H1f6 (H1.6 linker histone, cluster member) in Mus musculus [I7HFT9]

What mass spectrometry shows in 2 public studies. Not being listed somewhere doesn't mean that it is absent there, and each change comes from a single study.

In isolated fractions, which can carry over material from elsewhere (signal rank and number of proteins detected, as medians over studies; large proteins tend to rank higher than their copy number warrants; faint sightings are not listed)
* pachytene/diplotene/diakinesis spermatocytes, chromatin | rank 1 of 2000 (1 study)
* leptotene/zygotene spermatocytes, chromatin | rank 4 of 1700 (1 study)
* embryonic stem cells, chromatin | rank 1100 of 7900 (1 study)